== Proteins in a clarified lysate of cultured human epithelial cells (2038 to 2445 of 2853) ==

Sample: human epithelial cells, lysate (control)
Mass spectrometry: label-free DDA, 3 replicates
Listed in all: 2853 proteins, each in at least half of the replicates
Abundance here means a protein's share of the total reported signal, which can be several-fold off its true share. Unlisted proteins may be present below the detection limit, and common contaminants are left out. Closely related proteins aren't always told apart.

RAB34 (Ras-related protein Rab-34): 58 ppm; MYO1E (Unconventional myosin-Ie): 58 ppm; RAB5B (Ras-related protein Rab-5B): 58 ppm; STX7 (Syntaxin-7): 58 ppm; ADIRF (Adipogenesis regulatory factor): 58 ppm; LSM6 (U6 snRNA-associated Sm-like protein LSm6): 58 ppm; DHRS4/DHRS4L2 (Dehydrogenase/reductase SDR family member 4): 58 ppm; SMU1 (WD40 repeat-containing protein SMU1): 57 ppm; OGA (Protein O-GlcNAcase): 57 ppm; DPCD (Protein DPCD): 57 ppm; SLC27A4 (Long-chain fatty acid transport protein 4): 57 ppm; NFU1 (NFU1 iron-sulfur cluster scaffold homolog, mitochondrial): 57 ppm; DHX36 (ATP-dependent DNA/RNA helicase DHX36): 57 ppm; NCBP1 (Nuclear cap-binding protein subunit 1): 57 ppm; CAVIN2 (Caveolae-associated protein 2): 57 ppm; PRPF6 (Pre-mRNA-processing factor 6): 57 ppm; NLE1 (Notchless protein homolog 1): 57 ppm; GEMIN4 (Gem-associated protein 4): 57 ppm; ATP2B4 (Plasma membrane calcium-transporting ATPase 4): 57 ppm.
CSNK2A2 (Casein kinase II subunit alpha'): 57 ppm; DNTTIP2 (Deoxynucleotidyltransferase terminal-interacting protein 2): 57 ppm; GAPVD1 (GTPase-activating protein and VPS9 domain-containing protein 1): 57 ppm; MCAM (Cell surface glycoprotein MUC18): 57 ppm; SPCS2 (Signal peptidase complex subunit 2): 57 ppm; CYP51A1 (Lanosterol 14-alpha demethylase): 56 ppm; LARS2 (Leucine--tRNA ligase, mitochondrial): 56 ppm; UNC45A (Protein unc-45 homolog A): 56 ppm; GMPR2 (GMP reductase 2): 56 ppm; MINPP1 (Multiple inositol polyphosphate phosphatase 1): 56 ppm; LGALS3BP (Galectin-3-binding protein): 56 ppm; HTATIP2 (Protein HTATIP2): 56 ppm; UQCRQ (Cytochrome b-c1 complex subunit 8): 56 ppm; KIF4A (Chromosome-associated kinesin KIF4A): 56 ppm; NRDC (Nardilysin): 56 ppm; EPS8 (Epidermal growth factor receptor kinase substrate 8): 56 ppm; IKBIP (Inhibitor of nuclear factor kappa-B kinase-interacting protein): 56 ppm; AAK1 (AP2-associated protein kinase 1): 56 ppm; UTP20 (Small subunit processome component 20 homolog): 56 ppm.
ILK (Scaffold protein ILK): 56 ppm; GUK1 (Guanylate kinase): 55 ppm; PLEK2 (Pleckstrin-2): 55 ppm; CCDC86 (Coiled-coil domain-containing protein 86): 55 ppm; SDC1 (Syndecan-1): 55 ppm; HEATR1 (HEAT repeat-containing protein 1): 55 ppm; IGF2BP2 (Insulin-like growth factor 2 mRNA-binding protein 2): 55 ppm; LUC7L (Putative RNA-binding protein Luc7-like 1): 55 ppm; PITPNA (Phosphatidylinositol transfer protein alpha isoform): 55 ppm; NDUFAF2 (NADH dehydrogenase [ubiquinone] 1 alpha subcomplex assembly factor 2): 55 ppm; PSMG3 (Proteasome assembly chaperone 3): 55 ppm; IFIT5 (Interferon-induced protein with tetratricopeptide repeats 5): 55 ppm; ALG2 (Alpha-1,3/1,6-mannosyltransferase ALG2): 55 ppm; MRPL16 (Large ribosomal subunit protein uL16m): 55 ppm; PSMB9 (Proteasome subunit beta type-9): 55 ppm; BAG5 (BAG family molecular chaperone regulator 5): 55 ppm; ZMPSTE24 (CAAX prenyl protease 1 homolog): 55 ppm; PPP6R1 (Serine/threonine-protein phosphatase 6 regulatory subunit 1): 55 ppm; VTI1B (Vesicle transport through interaction with t-SNAREs homolog 1B): 55 ppm.
PRKCD (Protein kinase C delta type): 55 ppm; ACSL1 (Long-chain-fatty-acid--CoA ligase 1): 55 ppm; DHX38 (Pre-mRNA-splicing factor ATP-dependent RNA helicase PRP16): 55 ppm; KIF11 (Kinesin-like protein KIF11): 55 ppm; IRF2BP2 (Interferon regulatory factor 2-binding protein 2): 54 ppm; ISCA2 (Iron-sulfur cluster assembly 2 homolog, mitochondrial): 54 ppm; MEN1 (Menin): 54 ppm; METTL16 (RNA N(6)-adenosine-methyltransferase METTL16): 54 ppm; SELENOO (Protein adenylyltransferase SelO, mitochondrial): 54 ppm; ESYT2 (Extended synaptotagmin-2): 54 ppm; RMDN1 (Regulator of microtubule dynamics protein 1): 54 ppm; AAAS (Aladin): 54 ppm; NDUFB7 (NADH dehydrogenase [ubiquinone] 1 beta subcomplex subunit 7): 54 ppm; NDUFAF4 (NADH dehydrogenase [ubiquinone] 1 alpha subcomplex assembly factor 4): 54 ppm; SFXN3 (Sideroflexin-3): 54 ppm; DNAJC11 (DnaJ homolog subfamily C member 11): 54 ppm; TNFAIP2 (Tumor necrosis factor alpha-induced protein 2): 54 ppm; LRRC40 (Leucine-rich repeat-containing protein 40): 54 ppm; DNAJC2 (DnaJ homolog subfamily C member 2): 54 ppm.
NCAPH (Condensin complex subunit 2): 54 ppm; ANKRD13A (Ankyrin repeat domain-containing protein 13A): 54 ppm; POM121C/POM121 (Nuclear envelope pore membrane protein POM 121C): 54 ppm; THEM6 (Protein THEM6): 54 ppm; CIAO1 (Probable cytosolic iron-sulfur protein assembly protein CIAO1): 54 ppm; NRAS (GTPase NRas): 53 ppm; BYSL (Bystin): 53 ppm; ERMP1 (Endoplasmic reticulum metallopeptidase 1): 53 ppm; TMEM126A (Transmembrane protein 126A): 53 ppm; DDX50 (ATP-dependent RNA helicase DDX50): 53 ppm; ARMC6 (Armadillo repeat-containing protein 6): 53 ppm; EPB41L2 (Band 4.1-like protein 2): 53 ppm; TAPBP (Tapasin): 53 ppm; MAGED2 (Melanoma-associated antigen D2): 53 ppm; MT-ATP6 (ATP synthase F(0) complex subunit a): 53 ppm; PIH1D1 (PIH1 domain-containing protein 1): 53 ppm; RPL38 (Large ribosomal subunit protein eL38): 53 ppm; LEMD2 (LEM domain-containing protein 2): 53 ppm; SCYL2 (SCY1-like protein 2): 53 ppm.
CHP1 (Calcineurin B homologous protein 1): 53 ppm; SMARCA4 (SWI/SNF-related matrix-associated actin-dependent regulator of chromatin subfamily A member 4): 53 ppm; VPS4A (Vacuolar protein sorting-associated protein 4A): 53 ppm; TIMM13 (Mitochondrial import inner membrane translocase subunit Tim13): 53 ppm; TP53I3 (Quinone oxidoreductase PIG3): 53 ppm; RACGAP1 (Rac GTPase-activating protein 1): 53 ppm; MRPL41 (Large ribosomal subunit protein mL41): 52 ppm; IRGQ (Immunity-related GTPase family Q protein): 52 ppm; GSK3B (Glycogen synthase kinase-3 beta): 52 ppm; SLC25A12 (Electrogenic aspartate/glutamate antiporter SLC25A12, mitochondrial): 52 ppm; WDR36 (WD repeat-containing protein 36): 52 ppm; UQCRB (Cytochrome b-c1 complex subunit 7): 52 ppm; TRMT1 (tRNA (guanine(26)-N(2))-dimethyltransferase): 52 ppm; CKAP5 (Cytoskeleton-associated protein 5): 52 ppm; LDLR (Low-density lipoprotein receptor): 52 ppm; PIN1 (Peptidyl-prolyl cis-trans isomerase NIMA-interacting 1): 52 ppm; COPS5 (COP9 signalosome complex subunit 5): 52 ppm; GHDC (GH3 domain-containing protein): 52 ppm; DRG1 (Developmentally-regulated GTP-binding protein 1): 52 ppm.
CDC73 (Parafibromin): 52 ppm; DPH1 (2-(3-amino-3-carboxypropyl)histidine synthase subunit 1): 52 ppm; RPRD2 (Regulation of nuclear pre-mRNA domain-containing protein 2): 52 ppm; ZNHIT2 (Zinc finger HIT domain-containing protein 2): 52 ppm; PRKCI (Protein kinase C iota type): 52 ppm; MTRR (Methionine synthase reductase): 51 ppm; EXOC8 (Exocyst complex component 8): 51 ppm; QSOX1 (Sulfhydryl oxidase 1): 51 ppm; ATG2A (Autophagy-related protein 2 homolog A): 51 ppm; CCAR1 (Cell division cycle and apoptosis regulator protein 1): 51 ppm; COPS4 (COP9 signalosome complex subunit 4): 51 ppm; RAB3D (Ras-related protein Rab-3D): 51 ppm; MTAP (S-methyl-5'-thioadenosine phosphorylase): 51 ppm; NPEPL1 (Probable aminopeptidase NPEPL1): 51 ppm; PRRC2C (Protein PRRC2C): 51 ppm; HPF1 (Histone PARylation factor 1): 51 ppm; BID (BH3-interacting domain death agonist): 51 ppm; BIRC6 (Dual E2 ubiquitin-conjugating enzyme/E3 ubiquitin-protein ligase BIRC6): 51 ppm; TGOLN2 (Trans-Golgi network integral membrane protein 2): 51 ppm.
GOLGB1 (Golgin subfamily B member 1): 51 ppm; PPIL3 (Peptidyl-prolyl cis-trans isomerase-like 3): 51 ppm; GNAQ (Guanine nucleotide-binding protein G(q) subunit alpha): 51 ppm; TRIP13 (Pachytene checkpoint protein 2 homolog): 51 ppm; CRTAP (Cartilage-associated protein): 51 ppm; DDX52 (Probable ATP-dependent RNA helicase DDX52): 51 ppm; SART1 (U4/U6.U5 tri-snRNP-associated protein 1): 51 ppm; LARP4 (La-related protein 4): 51 ppm; SH3GLB2 (Endophilin-B2): 50 ppm; WASHC4 (WASH complex subunit 4): 50 ppm; DUS3L (tRNA-dihydrouridine(47) synthase [NAD(P)(+)]-like): 50 ppm; IFI35 (Interferon-induced 35 kDa protein): 50 ppm; CD320 (CD320 antigen): 50 ppm; DARS2 (Aspartate--tRNA ligase, mitochondrial): 50 ppm; GTF2E2 (Transcription initiation factor IIE subunit beta): 50 ppm; SAP18 (Histone deacetylase complex subunit SAP18): 50 ppm; OXSM (3-oxoacyl-[acyl-carrier-protein] synthase, mitochondrial): 50 ppm; COX17 (Cytochrome c oxidase copper chaperone): 50 ppm; GID8 (Glucose-induced degradation protein 8 homolog): 50 ppm.
LEO1 (RNA polymerase-associated protein LEO1): 50 ppm; AP1G1 (AP-1 complex subunit gamma-1): 49 ppm; AP1M1 (AP-1 complex subunit mu-1): 49 ppm; NCAPG (Condensin complex subunit 3): 49 ppm; NEK7/NEK6 (Serine/threonine-protein kinase Nek7): 49 ppm; TERF2IP (Telomeric repeat-binding factor 2-interacting protein 1): 49 ppm; ADNP (Activity-dependent neuroprotector homeobox protein): 49 ppm; MELTF (Melanotransferrin): 49 ppm; ALDH2 (Aldehyde dehydrogenase, mitochondrial): 49 ppm; XPNPEP1 (Xaa-Pro aminopeptidase 1): 49 ppm; GATAD2A (Transcriptional repressor p66-alpha): 49 ppm; SURF6 (Surfeit locus protein 6): 49 ppm; SLC25A24 (Mitochondrial adenyl nucleotide antiporter SLC25A24): 49 ppm; CFAP20 (Cilia- and flagella-associated protein 20): 49 ppm; ENG (Endoglin): 49 ppm; RNF40 (E3 ubiquitin-protein ligase BRE1B): 49 ppm; CDH3 (Cadherin-3): 49 ppm; GLRX5 (Glutaredoxin-related protein 5, mitochondrial): 49 ppm; BMS1 (Ribosome biogenesis protein BMS1 homolog): 49 ppm.
ARFGAP1 (ADP-ribosylation factor GTPase-activating protein 1): 48 ppm; CRK (Adapter molecule crk): 48 ppm; PKMYT1 (Membrane-associated tyrosine- and threonine-specific cdc2-inhibitory kinase): 48 ppm; ATP6V1E1 (V-type proton ATPase subunit E 1): 48 ppm; XAB2 (Pre-mRNA-splicing factor SYF1): 48 ppm; FBXL15 (F-box/LRR-repeat protein 15): 48 ppm; SLC4A7 (Anion exchange protein): 48 ppm; CRKL (Crk-like protein): 48 ppm; ZC3H14 (Zinc finger CCCH domain-containing protein 14): 48 ppm; PSMG1 (Proteasome assembly chaperone 1): 48 ppm; VKORC1L1 (Vitamin K epoxide reductase complex subunit 1-like protein 1): 48 ppm; PRPF3 (U4/U6 small nuclear ribonucleoprotein Prp3): 48 ppm; RIDA (2-iminobutanoate/2-iminopropanoate deaminase): 48 ppm; RRP1 (Ribosomal RNA processing protein 1 homolog A): 48 ppm; PLK1 (Serine/threonine-protein kinase PLK1): 48 ppm; PDLIM4 (PDZ and LIM domain protein 4): 47 ppm; DTX3L (E3 ubiquitin-protein ligase DTX3L): 47 ppm; RAB3GAP1 (Rab3 GTPase-activating protein catalytic subunit): 47 ppm; SACM1L (Phosphatidylinositol-3-phosphatase SAC1): 47 ppm.
EML3 (Echinoderm microtubule-associated protein-like 3): 47 ppm; SSU72 (RNA polymerase II subunit A C-terminal domain phosphatase SSU72): 47 ppm; ATP6V1G1 (V-type proton ATPase subunit G 1): 47 ppm; SRA1 (Steroid receptor RNA activator 1): 47 ppm; SEC24A (Protein transport protein Sec24A): 47 ppm; NKX2-1 (Homeobox protein Nkx-2.1): 47 ppm; FAHD2A/FAHD2B (Oxaloacetate tautomerase FAHD2A, mitochondrial): 47 ppm; OCIAD1 (OCIA domain-containing protein 1): 47 ppm; CCDC51 (Mitochondrial potassium channel): 47 ppm; HGH1 (Protein HGH1 homolog): 47 ppm; AFG3L2 (Mitochondrial inner membrane m-AAA protease component AFG3L2): 47 ppm; PPA2 (Inorganic pyrophosphatase 2, mitochondrial): 46 ppm; MIX23 (Protein MIX23): 46 ppm; MAP7D1 (MAP7 domain-containing protein 1): 46 ppm; TPX2 (Targeting protein for Xklp2): 46 ppm; DPH2 (2-(3-amino-3-carboxypropyl)histidine synthase subunit 2): 46 ppm; DVL2 (Segment polarity protein dishevelled homolog DVL-2): 46 ppm; AKT1S1 (Proline-rich AKT1 substrate 1): 46 ppm; MARS2 (Methionine--tRNA ligase, mitochondrial): 46 ppm.
ISOC1 (Isochorismatase domain-containing protein 1): 46 ppm; CUTC (Copper homeostasis protein cutC homolog): 46 ppm; POLE3 (DNA polymerase epsilon subunit 3): 46 ppm; TRIM24 (Transcription intermediary factor 1-alpha): 46 ppm; WDR4 (tRNA (guanine-N(7)-)-methyltransferase non-catalytic subunit WDR4): 46 ppm; CDC123 (Translation initiation factor eIF2 assembly protein): 46 ppm; SUN1 (SUN domain-containing protein 1): 46 ppm; TRIM56 (E3 ubiquitin-protein ligase TRIM56): 46 ppm; RBFOX2 (RNA binding protein fox-1 homolog 2): 46 ppm; GFPT2 (Glutamine--fructose-6-phosphate aminotransferase [isomerizing] 2): 46 ppm; OGFR (Opioid growth factor receptor): 46 ppm; COMMD9 (COMM domain-containing protein 9): 46 ppm; NAA50 (N-alpha-acetyltransferase 50): 46 ppm; CHLSN (Protein cholesin): 46 ppm; IGBP1 (Immunoglobulin-binding protein 1): 46 ppm; RUFY1 (RUN and FYVE domain-containing protein 1): 45 ppm; SPAG7 (Sperm-associated antigen 7): 45 ppm; HEXIM1 (Protein HEXIM1): 45 ppm; PSIP1 (PC4 and SFRS1-interacting protein): 45 ppm.
PCID2 (PCI domain-containing protein 2): 45 ppm; RAI14 (Ankycorbin): 45 ppm; EIF2AK2 (Interferon-induced, double-stranded RNA-activated protein kinase): 45 ppm; NUFIP2 (FMR1-interacting protein NUFIP2): 45 ppm; IFT27 (Intraflagellar transport protein 27 homolog): 45 ppm; ERAP2 (Endoplasmic reticulum aminopeptidase 2): 45 ppm; ARIH1 (E3 ubiquitin-protein ligase ARIH1): 45 ppm; FOXK1 (Forkhead box protein K1): 45 ppm; KCTD5 (BTB/POZ domain-containing protein KCTD5): 45 ppm; MRPS18B (Small ribosomal subunit protein mS40): 45 ppm; ELP1 (Elongator complex protein 1): 45 ppm; CUL2 (Cullin-2): 44 ppm; KEAP1 (Kelch-like ECH-associated protein 1): 44 ppm; XPOT (Exportin-T): 44 ppm; TEX264 (Testis-expressed protein 264): 44 ppm; NAPRT (Nicotinate phosphoribosyltransferase): 44 ppm; MOCS2 (Molybdopterin synthase catalytic subunit): 44 ppm; UBE2S (Ubiquitin-conjugating enzyme E2 S): 44 ppm; HEBP2 (Heme-binding protein 2): 44 ppm.
NOA1 (Nitric oxide-associated protein 1): 44 ppm; RPL7L1 (Ribosomal protein uL30-like): 44 ppm; SMARCA5 (SWI/SNF-related matrix-associated actin-dependent regulator of chromatin subfamily A member 5): 44 ppm; STX5 (Syntaxin-5): 44 ppm; ADD1 (Alpha-adducin): 44 ppm; SEC16A (Protein transport protein Sec16A): 44 ppm; RBM47 (RNA-binding protein 47): 44 ppm; SNX1 (Sorting nexin-1): 44 ppm; SOAT1 (Sterol O-acyltransferase 1): 44 ppm; YES1 (Tyrosine-protein kinase Yes): 44 ppm; RABL6 (Rab-like protein 6): 44 ppm; RBM12 (RNA-binding protein 12): 44 ppm; HS1BP3 (HCLS1-binding protein 3): 44 ppm; TAB1 (TGF-beta-activated kinase 1 and MAP3K7-binding protein 1): 44 ppm; SRSF11 (Serine/arginine-rich splicing factor 11): 44 ppm; DCUN1D5 (DCN1-like protein 5): 44 ppm; MRPS16 (Small ribosomal subunit protein bS16m): 43 ppm; ECI2 (Enoyl-CoA delta isomerase 2): 43 ppm; ZC3H18 (Zinc finger CCCH domain-containing protein 18): 43 ppm.
GFUS (GDP-L-fucose synthase): 43 ppm; LIMCH1 (LIM and calponin homology domains-containing protein 1): 43 ppm; MLKL (Mixed lineage kinase domain-like protein): 43 ppm; WDR43 (WD repeat-containing protein 43): 43 ppm; CRAT (Carnitine O-acetyltransferase): 43 ppm; SNX4 (Sorting nexin-4): 43 ppm; TOM1 (Target of Myb1 membrane trafficking protein): 43 ppm; ZNF622 (Cytoplasmic 60S subunit biogenesis factor ZNF622): 43 ppm; UBE2K (Ubiquitin-conjugating enzyme E2 K): 43 ppm; CCDC6 (Coiled-coil domain-containing protein 6): 43 ppm; RBMS1/RBMS3 (RNA-binding motif, single-stranded-interacting protein 1): 43 ppm; PITHD1 (PITH domain-containing protein 1): 43 ppm; GNE (Bifunctional UDP-N-acetylglucosamine 2-epimerase/N-acetylmannosamine kinase): 43 ppm; TBC1D5 (TBC1 domain family member 5): 43 ppm; UBE2H (Ubiquitin-conjugating enzyme E2 H): 43 ppm; SMPD4 (Sphingomyelin phosphodiesterase 4): 43 ppm; SLC27A3 (Long-chain fatty acid transport protein 3): 42 ppm; UBR7 (Putative E3 ubiquitin-protein ligase UBR7): 42 ppm; SDF4 (45 kDa calcium-binding protein): 42 ppm.
ARFGAP3 (ADP-ribosylation factor GTPase-activating protein 3): 42 ppm; PHF23 (PHD finger protein 23): 42 ppm; QRICH1 (Transcriptional regulator QRICH1): 42 ppm; BCAR1 (Breast cancer anti-estrogen resistance protein 1): 42 ppm; METAP2 (Methionine aminopeptidase 2): 42 ppm; PTCD3 (Small ribosomal subunit protein mS39): 42 ppm; DHX16 (Pre-mRNA-splicing factor ATP-dependent RNA helicase DHX16): 42 ppm; MAPKAPK3 (MAP kinase-activated protein kinase 3): 42 ppm; NDUFB4 (NADH dehydrogenase [ubiquinone] 1 beta subcomplex subunit 4): 42 ppm; INTS14 (Integrator complex subunit 14): 42 ppm; GRIPAP1 (GRIP1-associated protein 1): 42 ppm; NXF1 (Nuclear RNA export factor 1): 42 ppm; DRG2 (Developmentally-regulated GTP-binding protein 2): 42 ppm; STRN3 (Striatin-3): 42 ppm; TUBA4A (Tubulin alpha-4A chain): 42 ppm; RPS6KB2 (Ribosomal protein S6 kinase beta-2): 41 ppm; APP (Amyloid-beta precursor protein): 41 ppm; VRK1 (Serine/threonine-protein kinase VRK1): 41 ppm; HLTF (Helicase-like transcription factor): 41 ppm.
PDXDC1 (Pyridoxal-dependent decarboxylase domain-containing protein 1): 41 ppm; WDR6 (tRNA (34-2'-O)-methyltransferase regulator WDR6): 41 ppm; TRIP12 (E3 ubiquitin-protein ligase TRIP12): 41 ppm; MRPL10 (Large ribosomal subunit protein uL10m): 41 ppm; EIF4A2 (Eukaryotic initiation factor 4A-II): 41 ppm; ARIH2 (E3 ubiquitin-protein ligase ARIH2): 41 ppm; ZFPL1 (Zinc finger protein-like 1): 41 ppm; DLG1 (Disks large homolog 1): 41 ppm; EGLN1 (Egl nine homolog 1): 41 ppm; RRP15 (RRP15-like protein): 41 ppm; WASHC5 (WASH complex subunit 5): 41 ppm; TRMT6 (tRNA (adenine(58)-N(1))-methyltransferase non-catalytic subunit TRM6): 41 ppm; RAB35 (Ras-related protein Rab-35): 41 ppm; GPX8 (Probable glutathione peroxidase 8): 41 ppm; PQBP1 (Polyglutamine-binding protein 1): 41 ppm; PAK1 (Serine/threonine-protein kinase PAK 1): 41 ppm; CDC42BPB (Serine/threonine-protein kinase MRCK beta): 41 ppm; UCHL3 (Ubiquitin carboxyl-terminal hydrolase isozyme L3): 40 ppm; ENSA (Alpha-endosulfine): 40 ppm.
LPP (Lipoma-preferred partner): 40 ppm; MRRF (Ribosome-recycling factor, mitochondrial): 40 ppm; PTBP3 (Polypyrimidine tract-binding protein 3): 40 ppm; CAVIN3 (Caveolae-associated protein 3): 40 ppm; NSA2 (Ribosome biogenesis protein NSA2 homolog): 40 ppm; SMCHD1 (Structural maintenance of chromosomes flexible hinge domain-containing protein 1): 40 ppm; FLOT1 (Flotillin-1): 40 ppm; STK39 (STE20/SPS1-related proline-alanine-rich protein kinase): 40 ppm; ATPAF1 (ATP synthase mitochondrial F1 complex assembly factor 1): 40 ppm; FNTB (Protein farnesyltransferase subunit beta): 40 ppm; SAFB2 (Scaffold attachment factor B2): 40 ppm; RAB31/RAB22A (Ras-related protein Rab-31): 40 ppm; DHX29 (ATP-dependent RNA helicase DHX29): 40 ppm; ARL2 (ADP-ribosylation factor-like protein 2): 40 ppm; BCAS2 (Pre-mRNA-splicing factor SPF27): 40 ppm; ACADM (Medium-chain specific acyl-CoA dehydrogenase, mitochondrial): 40 ppm; NUP35 (Nucleoporin NUP35): 40 ppm; NDUFB1 (NADH dehydrogenase [ubiquinone] 1 beta subcomplex subunit 1): 40 ppm; GMPPB (Mannose-1-phosphate guanylyltransferase catalytic subunit beta): 40 ppm.
U2SURP (U2 snRNP-associated SURP motif-containing protein): 40 ppm; TELO2 (Telomere length regulation protein TEL2 homolog): 40 ppm; POLR2B (DNA-directed RNA polymerase II subunit RPB2): 40 ppm; SLTM (SAFB-like transcription modulator): 39 ppm; REXO2 (Oligoribonuclease, mitochondrial): 39 ppm; BUD23 (18S rRNA (guanine-N(7))-methyltransferase): 39 ppm; DCTN3 (Dynactin subunit 3): 39 ppm; RRAS2 (Ras-related protein R-Ras2): 39 ppm; NCLN (BOS complex subunit NCLN): 39 ppm; TRUB1 (Pseudouridylate synthase TRUB1): 39 ppm; AAMP (Angio-associated migratory cell protein): 39 ppm; CKS1B (Cyclin-dependent kinases regulatory subunit 1): 39 ppm; CDK6 (Cyclin-dependent kinase 6): 39 ppm; GAK (Cyclin-G-associated kinase): 39 ppm; GNL1 (Guanine nucleotide-binding protein-like 1): 39 ppm; TASOR (Protein TASOR): 39 ppm; GRK2 (Beta-adrenergic receptor kinase 1): 39 ppm; TMEM209 (Transmembrane protein 209): 39 ppm; YLPM1 (YLP motif-containing protein 1): 39 ppm.
TRMT2A (tRNA (uracil-5-)-methyltransferase homolog A): 39 ppm; PPP2R5D (Serine/threonine-protein phosphatase 2A 56 kDa regulatory subunit delta isoform): 39 ppm; NDUFS2 (NADH dehydrogenase [ubiquinone] iron-sulfur protein 2, mitochondrial): 39 ppm; SMAD4 (Mothers against decapentaplegic homolog 4): 39 ppm; VAMP7 (Vesicle-associated membrane protein 7): 38 ppm; DNMBP (Dynamin-binding protein): 38 ppm; NUP98 (Nuclear pore complex protein Nup98-Nup96): 38 ppm; PNO1 (RNA-binding protein PNO1): 38 ppm; DDX54 (ATP-dependent RNA helicase DDX54): 38 ppm; PCYOX1 (Prenylcysteine oxidase 1): 38 ppm; AHR (Aryl hydrocarbon receptor): 38 ppm; NCDN (Neurochondrin): 38 ppm; EXOSC2 (Exosome complex component RRP4): 38 ppm; PPP4R2 (Serine/threonine-protein phosphatase 4 regulatory subunit 2): 38 ppm; MRPL19 (Large ribosomal subunit protein bL19m): 38 ppm; NIP7 (60S ribosome subunit biogenesis protein NIP7 homolog): 38 ppm; SNX12 (Sorting nexin-12): 38 ppm; NUP210 (Nuclear pore membrane glycoprotein 210): 38 ppm; CLINT1 (Clathrin interactor 1): 38 ppm.
NUP85 (Nuclear pore complex protein Nup85): 38 ppm; LMO7 (LIM domain only protein 7): 38 ppm; MRPS7 (Small ribosomal subunit protein uS7m): 38 ppm; ZNF787 (Zinc finger protein 787): 38 ppm; OAS3 (2'-5'-oligoadenylate synthase 3): 38 ppm; FASTKD5 (FAST kinase domain-containing protein 5, mitochondrial): 38 ppm; L3HYPDH (Trans-3-hydroxy-L-proline dehydratase): 38 ppm; XRCC1 (DNA repair protein XRCC1): 37 ppm; HOOK2 (Protein Hook homolog 2): 37 ppm; TM9SF4 (Transmembrane 9 superfamily member 4): 37 ppm; CKS2 (Cyclin-dependent kinases regulatory subunit 2): 37 ppm; CASK (Peripheral plasma membrane protein CASK): 37 ppm; GBF1 (Golgi-specific brefeldin A-resistance guanine nucleotide exchange factor 1): 37 ppm; POLDIP3 (Polymerase delta-interacting protein 3): 37 ppm; PPP1R8 (Nuclear inhibitor of protein phosphatase 1): 37 ppm; ABI1 (Abl interactor 1): 37 ppm; RRP1B (Ribosomal RNA processing protein 1 homolog B): 37 ppm; LRATD2 (Protein LRATD2): 37 ppm; IFIT3 (Interferon-induced protein with tetratricopeptide repeats 3): 37 ppm.
WFS1 (Wolframin): 37 ppm; GEMIN7 (Gem-associated protein 7): 37 ppm; UBL4A (Ubiquitin-like protein 4A): 37 ppm; RSL24D1 (Probable ribosome biogenesis protein RLP24): 37 ppm; SMYD5 (Protein-lysine N-trimethyltransferase SMYD5): 37 ppm; HAX1 (HCLS1-associated protein X-1): 37 ppm; DCXR (L-xylulose reductase): 37 ppm; IPO11 (Importin-11): 36 ppm; EXOSC10 (Exosome complex component 10): 36 ppm.